Title: Homo sapiens CLCC1 (Chloride channel CLIC-like protein 1) [Q96S66] (entries 1 to 237 of 712)

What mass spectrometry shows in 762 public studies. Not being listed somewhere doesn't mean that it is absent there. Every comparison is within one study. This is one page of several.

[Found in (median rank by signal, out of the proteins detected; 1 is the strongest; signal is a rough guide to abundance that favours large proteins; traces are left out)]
NT2-D1 cells | no. 99 of 5000 (1 study)
podocytes | no. 150 of 2900 (1 study)
MDA-MB-435 cells | no. 320 of 2000 (1 study)
iPSC-derived neural stem cells | no. 290 of 1500 (1 study)
iPSC-derived neural stem cells (Homo sapiens with Dengue virus) | no. 320 of 1500 (1 study)
iPSC-derived neural stem cells (Homo sapiens with Zika virus) | no. 410 of 1500 (1 study)
mesangial cells | no. 920 of 6800 (1 study)
WM239A cells | no. 1000 of 7200 (1 study)
synovial membrane | no. 1200 of 7000 (1 study)
Flp-In T-REx 293 cells | no. 1300 of 8300 (1 study)
HFFF2 cells (Homo sapiens with Human betaherpesvirus 5) | no. 1300 of 6800 (1 study)
A549 cells (Homo sapiens with Simian adenovirus Y25 with Severe acute respiratory syndrome coronavirus 2) | no. 1200 of 6400 (1 study)
valve interstitial cells | no. 1400 of 7600 (1 study)
differentiated neural progenitor cells | no. 1200 of 5900 (1 study)
iPSC-derived cardioids | no. 1100 of 4600 (1 study)
D283 Med cells | no. 1600 of 9600 (1 study)
RPMI-8226 cells | no. 1300 of 6200 (2 studies, 1300 to 1400)
induced hepatocytes | no. 1300 of 5900 (1 study)
femoral artery | no. 1000 of 3600 (1 study)
Hs 578T cells | no. 1300 of 5800 (1 study)
NCI-H929 cells | no. 1600 of 8500 (1 study)
MRC-5 cells | no. 1400 of 5900 (1 study)
NCI-H23 cells | no. 1300 of 5400 (2 studies, 1100 to 1500)
CHME3 cells | no. 1100 of 3800 (1 study)
Huh7 cells (Homo sapiens with MERS coronavirus) | no. 1500 of 6900 (1 study)
Huh7 cells (Homo sapiens with Severe acute respiratory syndrome coronavirus 2) | no. 1500 of 7600 (1 study)
proximal tubular epithelial cells | no. 1400 of 6400 (1 study)
MEL202 R625G-DEG cells | no. 1600 of 7900 (1 study)
HFFF2 cells | no. 1500 of 6700 (1 study)
prostate cancer cells | no. 1500 of 7100 (3 studies, 670 to 3400)
OMM2.3 cells | no. 1100 of 3300 (1 study)
Ishikawa cells | no. 1400 of 5400 (2 studies, 1100 to 1600)
PNT1A cells | no. 1400 of 5300 (1 study)
cervical squamous cell carcinoma cells | no. 1500 of 6300 (1 study)
MRC-5 cells (Homo sapiens with Simian adenovirus Y25 with Severe acute respiratory syndrome coronavirus 2) | no. 1500 of 5900 (1 study)
SK-MEL-2 cells | no. 1500 of 6600 (1 study)
JHOC-5 cells | no. 1600 of 6900 (2 studies, 1400 to 1700)
nasal mucosa | no. 1200 of 4000 (1 study)
LPS141 cells | no. 1600 of 6600 (1 study)
SNU-C5 cells (Homo sapiens with Escherichia coli) | no. 1800 of 9100 (1 study)
N/TERT-1 keratinocytes | no. 1600 of 6900 (1 study)
SK-MEL-28 cells | no. 2100 of 11000 (1 study)
SNU-C5 cells | no. 1800 of 8000 (1 study)
293T cells | no. 1700 of 7600 (1 study)
iPSC-derived neural cells | no. 1800 of 8300 (1 study)
exocrine pancreas | no. 1500 of 5800 (2 studies, 1400 to 1700)
iPSC-derived astrocytes (Homo sapiens with JC polyomavirus) | no. 1700 of 7600 (1 study)
pancreatic neuroendocrine neoplasm | no. 1700 of 7000 (1 study)
Huh7 cells | no. 1700 of 7300 (10 studies, middle half 1300 to 2900)
MDA-MB-468 cells | no. 1700 of 6700 (3 studies, 1000 to 1900)
granulosa cells | no. 1400 of 4600 (3 studies, 1300 to 1500)
293T cells (Homo sapiens with Severe acute respiratory syndrome coronavirus 2) | no. 1800 of 7600 (1 study)
retinal pigment epithelium | no. 1700 of 7100 (1 study)
liver spheroids | no. 1600 of 5900 (1 study)
macrophages | no. 1300 of 3600 (2 studies, 1200 to 1400)
pleura | no. 1600 of 5500 (1 study)
BT-20 cells | no. 1600 of 6000 (2 studies, 680 to 2600)
hepatic stellate cells | no. 1700 of 6400 (1 study)
pancreatic islets | no. 1600 of 5800 (2 studies, 1500 to 1800)
A431 cells | no. 1900 of 7900 (3 studies, 1400 to 2400)
glioblastoma stem cells | no. 1100 of 2500 (1 study)
astrocytes | no. 1600 of 5600 (1 study)
astrocytes (Homo sapiens with Severe acute respiratory syndrome coronavirus 2) | no. 1600 of 5600 (1 study)
Huh7 cells (Homo sapiens with Zika virus) | no. 950 of 1800 (1 study)
MFM223 and MDA-MB-231 cells | no. 1900 of 6900 (1 study)
osteoblasts | no. 1900 of 7100 (1 study)
astrocytes (Homo sapiens with Human immunodeficiency virus 1 with Severe acute respiratory syndrome coronavirus 2) | no. 1700 of 5600 (1 study)
Huh7 cells (Homo sapiens with Poliovirus) | no. 970 of 1800 (1 study)
GSC456 glioblastoma stem cells | no. 1900 of 7000 (1 study)
urothelial tumor cells | no. 1400 of 3700 (1 study)
LNCaP AI cells | no. 1900 of 6700 (1 study)
pancreatic cancer cell lines | no. 1400 of 3500 (1 study)
GAMG cells | no. 1900 of 7000 (2 studies, 1600 to 2300)
SU.86.86 cells | no. 2100 of 7900 (1 study)
JJN-3 cells | no. 2200 of 8400 (1 study)
KURAMOCHI cells | no. 1700 of 5100 (1 study)
HFFF-TERT fibroblasts (Homo sapiens with Human betaherpesvirus 5) | no. 2000 of 7000 (2 studies, 1600 to 2400)
Tig120 fibroblasts | no. 1400 of 3500 (1 study)
SK-OV-3 cells | no. 1700 of 4800 (3 studies, 1400 to 2600)
naive T cells | no. 1800 of 5400 (1 study)
1BR3-hTERT cells | no. 2100 of 7400 (1 study)
VL-17A cells | no. 1900 of 6100 (1 study)
LS180 cells | no. 2500 of 11000 (1 study)
glioblastoma primary cells | no. 1400 of 3200 (1 study)
bile duct | no. 1700 of 4600 (1 study)
MCF7 and T47D cells | no. 2100 of 7400 (1 study)
OVSAHO cells | no. 1700 of 5000 (1 study)
pericytes (Homo sapiens with Human immunodeficiency virus 1 with Severe acute respiratory syndrome coronavirus 2) | no. 2000 of 6500 (1 study)
iPSC-derived neuronal cells | no. 2200 of 7600 (1 study)
pericytes (Homo sapiens with Severe acute respiratory syndrome coronavirus 2) | no. 2000 of 6500 (1 study)
HFFF-TERT fibroblasts (Homo sapiens with human cytomegalovirus) | no. 2100 of 7300 (1 study)
BE(2)-C cells | no. 2100 of 7400 (1 study)
prostate cancer organoids | no. 2100 of 7100 (1 study)
LX-2 cells | no. 2100 of 7300 (2 studies, 1300 to 3000)
CaOV3 cells | no. 1800 of 5000 (1 study)
NCI-H838 cells | no. 1400 of 3100 (1 study)
bone marrow mesenchymal stem cells | no. 2100 of 7100 (1 study)
skin fibroblasts | no. 1700 of 4500 (5 studies, 770 to 3700)
craniopharyngioma | no. 1900 of 5300 (1 study)
iPSC-derived astrocytes | no. 2100 of 6800 (4 studies, 1600 to 3400)
pericytes | no. 2100 of 6500 (1 study)
Hep3B2.1-7 cells | no. 2100 of 6600 (1 study)
fibroblasts (Homo sapiens with Human betaherpesvirus 5) | no. 2200 of 6900 (1 study)
1321N1 cells | no. 2700 of 11000 (1 study)
osteosarcoma cells | no. 2200 of 7100 (1 study)
midbrain organoids | no. 2100 of 6300 (1 study)
heart left ventricle | no. 2000 of 5500 (3 studies, 1600 to 3200)
neuroblastoma cells | no. 1600 of 3800 (1 study)
Merkel cell carcinoma xenograft tumor (Homo sapiens with Mus musculus) | no. 2800 of 11000 (1 study)
A549 cells (Homo sapiens with Influenza A virus) | no. 2500 of 8800 (2 studies, 1600 to 3500)
foreskin fibroblasts | no. 2300 of 7200 (1 study)
fibroblasts (Homo sapiens with human cytomegalovirus) | no. 2200 of 6600 (1 study)
A673 cells | no. 2100 of 5900 (2 studies, 1200 to 2900)
RKO cells | no. 2300 of 7000 (5 studies, 1600 to 3200)
cultured cancer cells | no. 2500 of 8300 (1 study)
pancreatic cancer cells | no. 2100 of 6300 (3 studies, 1800 to 3700)
fibroblasts (Homo sapiens with Murine respirovirus) | no. 2300 of 7300 (1 study)
HD-MB03 cells | no. 1800 of 4300 (2 studies, 1500 to 2100)
breast tumor | no. 1900 of 4700 (4 studies, 1600 to 4300)
mesenchymal stem cells | no. 2200 of 6300 (3 studies, 1500 to 2500)
GP2d cells | no. 2200 of 6200 (1 study)
hepatocytes | no. 1800 of 4300 (6 studies, 1600 to 2600)
BT-549 cells | no. 2300 of 7200 (2 studies, 2300 to 2400)
MKN45 cells | no. 1400 of 2400 (1 study)
patient-derived tumoroids | no. 2200 of 6600 (1 study)
MCF-7 cells | no. 2200 of 6400 (20 studies, middle half 1700 to 2800)
ARPE-19 cells | no. 2200 of 6600 (2 studies, 1900 to 2600)
Huh7 cells (Homo sapiens with Dengue virus) | no. 1200 of 1800 (1 study)
HCCLM3 cells | no. 2100 of 5800 (1 study)
SiHa cells (Homo sapiens with Human papillomavirus type 16) | no. 1800 of 3900 (1 study)
neural stem cells | no. 2600 of 8400 (2 studies, 1900 to 3300)
adrenal gland | no. 2200 of 6300 (3 studies, 1700 to 3500)
HFF-1 cells (Homo sapiens with Human betaherpesvirus 5) | no. 2000 of 5100 (1 study)
OVCAR-3 cells | no. 2600 of 8700 (2 studies, 1900 to 3400)
HEK293 cells | no. 2300 of 6700 (38 studies, middle half 1800 to 2900)
prostate tumor orthograft (Homo sapiens with Mus musculus) | no. 1500 of 3000 (1 study)
OV231 cells | no. 2400 of 7200 (1 study)
SCaBER cells | no. 2100 of 5400 (1 study)
kidney tubular epithelial cells | no. 2700 of 9200 (1 study)
glioblastoma cells | no. 2400 of 7200 (3 studies, 1600 to 4200)
giant cell tumor of bone cells | no. 2400 of 7000 (1 study)
fibroblasts | no. 2400 of 7000 (4 studies, 1700 to 2700)
H460 cells | no. 2300 of 6500 (1 study)
PC-3 cells | no. 2400 of 6900 (7 studies, 1900 to 4300)
KBM-7 cells | no. 2500 of 7500 (1 study)
Calu-3 cells | no. 2500 of 7400 (2 studies, 2100 to 2900)
LP-1 cells | no. 2600 of 8100 (1 study)
HAP1 cells | no. 2400 of 7100 (8 studies, middle half 1900 to 3100)
interventricular septum | no. 2100 of 5400 (1 study)
melanoma | no. 2500 of 7400 (2 studies, 1100 to 3900)
KG-1a cells | no. 2300 of 6000 (1 study)
bladder cancer cell lines | no. 2000 of 4900 (1 study)
NUGC-4 cells | no. 1400 of 2300 (1 study)
iris | no. 1600 of 2800 (1 study)
blood outgrowth endothelial cells | no. 2700 of 8300 (1 study)
PSN1 cells | no. 2800 of 8900 (1 study)
NALM-6 cells | no. 2700 of 8100 (1 study)
LNCaP cells | no. 2400 of 6300 (5 studies, 1900 to 4500)
THP-1 macrophages (Homo sapiens with Vaccinia virus) | no. 2600 of 7200 (1 study)
Huh7 cells (Homo sapiens with SARS coronavirus) | no. 2400 of 6500 (1 study)
SNU-423 cells | no. 2500 of 6600 (1 study)
muscle-tendon tissue | no. 1700 of 3000 (1 study)
esophagus | no. 2300 of 5800 (3 studies, 2100 to 3000)
cholangiocytes | no. 2600 of 7500 (1 study)
MCF10A cells | no. 2600 of 7200 (5 studies, 77 to 4200)
HFF-1 cells | no. 2600 of 7200 (2 studies, 1900 to 3200)
blood platelets | no. 1800 of 3700 (2 studies, 1700 to 2000)
LGG275 astrocytoma cells | no. 2200 of 5300 (1 study)
primary hepatocytes | no. 2200 of 5400 (2 studies, 2200 to 2300)
iPSC-derived retinal pigment epithelium | no. 2700 of 7600 (1 study)
NB1 cells | no. 2800 of 8300 (2 studies, 2100 to 3500)
PEO1 cells | no. 2400 of 6300 (1 study)
endothelial colony forming cells | no. 2800 of 8300 (1 study)
SET-2 cells | no. 2400 of 5900 (1 study)
platelets | no. 1800 of 3500 (3 studies, 1300 to 2400)
gastric cancer cell lines | no. 2700 of 7500 (1 study)
KYSE-270 cells | no. 2800 of 8300 (1 study)
U937 cells | no. 2500 of 6400 (3 studies, 1400 to 3200)
mammary xenograft tumor (Homo sapiens with Mus musculus) | no. 2800 of 8100 (1 study)
UT-7 cells | no. 2400 of 5900 (1 study)
U-87 MG cells | no. 2800 of 7900 (2 studies, 2700 to 2900)
A-498 cells | no. 2700 of 7400 (1 study)
HUVEC-CS cells | no. 2400 of 5900 (1 study)
prefrontal cortex | no. 2900 of 8500 (1 study)
left atrial appendage | no. 1500 of 2200 (1 study)
Expi293F cells | no. 1800 of 3400 (1 study)
umbilical vein endothelial cells | no. 2400 of 5600 (2 studies, 2200 to 2500)
liver endothelial cells | no. 2900 of 8400 (1 study)
synovial fibroblasts | no. 2400 of 6000 (1 study)
glioma stem cells | no. 2900 of 8500 (2 studies, 2100 to 3800)
ME-1 cells | no. 2400 of 5800 (1 study)
KMS-34 cells | no. 2200 of 4700 (1 study)
DU145 cells | no. 2500 of 6200 (2 studies, 1900 to 3100)
Calu-3 cells (Homo sapiens with Severe acute respiratory syndrome coronavirus 2) | no. 2800 of 7400 (3 studies, 2300 to 2800)
pancreatic tumor | no. 2900 of 8200 (2 studies, 2400 to 3400)
TEX cells | no. 2600 of 6800 (1 study)
memory T cells | no. 2400 of 5500 (1 study)
right atrium | no. 2300 of 5200 (2 studies, 1900 to 2800)
double-positive cells | no. 2400 of 5800 (1 study)
cerebral organoids | no. 2800 of 7500 (3 studies, 2600 to 4600)
PLB-985 cells | no. 2500 of 5900 (1 study)
OE33 cells | no. 2200 of 4600 (2 studies, 2100 to 2300)
DLD-1 cells | no. 3100 of 8900 (3 studies, 2600 to 3400)
HT-29 cells | no. 3100 of 9100 (3 studies, 2800 to 4000)
acute myeloid leukemia cells | no. 2100 of 4300 (1 study)
SH-SY5Y cells | no. 2800 of 7500 (11 studies, middle half 2300 to 3600)
UM-UC-3 cells | no. 2400 of 5200 (1 study)
HaCaT cells (Homo sapiens with Human alphaherpesvirus 1) | no. 2500 of 5800 (1 study)
SK-N-BE(2) cells | no. 2700 of 6600 (2 studies, 2300 to 3000)
HL-60 cells | no. 2500 of 5500 (2 studies, 2000 to 2900)
lung tumor | no. 2700 of 6800 (2 studies, 2400 to 3000)
HT-1080 cells | no. 3100 of 8500 (2 studies, 2500 to 3600)
EBC-1 cells | no. 2800 of 7100 (1 study)
cardiac endothelial cells | no. 3100 of 8400 (1 study)
SCC-25 cells | no. 1900 of 3300 (1 study)
K562 cells | no. 2600 of 6200 (20 studies, middle half 2100 to 3000)
NCI-H1568 cells | no. 2800 of 7200 (1 study)
monocyte-derived macrophages | no. 2500 of 5800 (5 studies, 2100 to 4600)
A549 cells (Homo sapiens with Human adenovirus C serotype 5) | no. 2500 of 5600 (1 study)
H1299 cells | no. 2900 of 7500 (2 studies, 2500 to 3300)
IGROV1 cells | no. 2400 of 5200 (1 study)
SKOV3-IP1 cells | no. 2700 of 6300 (1 study)
skeletal muscle fibers | no. 1700 of 2400 (1 study)
SK-N-BE(2) cells (Homo sapiens with Human alphaherpesvirus 3) | no. 2500 of 5600 (1 study)
U251 cells | no. 2500 of 5400 (3 studies, 2100 to 2800)
aortic valve | no. 2100 of 3800 (1 study)
22Rv1 cells | no. 2400 of 5200 (7 studies, 2300 to 3300)
DAOY cells | no. 2600 of 5900 (2 studies, 1900 to 3400)
iPSC-derived macrophages | no. 2500 of 5300 (3 studies, 1400 to 4600)
blood | no. 2000 of 3400 (1 study)
QH cells | no. 2000 of 3500 (1 study)
lung | no. 2600 of 5800 (5 studies, 940 to 3300)
dermal fibroblasts | no. 2600 of 5700 (8 studies, middle half 2000 to 3100)
placenta barrier model | no. 2900 of 7000 (1 study)
bone marrow plasma cells | no. 2400 of 4900 (2 studies, 2200 to 2600)
bone marrow mesenchymal stromal cells | no. 2400 of 4800 (2 studies, 2200 to 2700)
cancer-associated fibroblasts | no. 2900 of 6700 (2 studies, 2800 to 2900)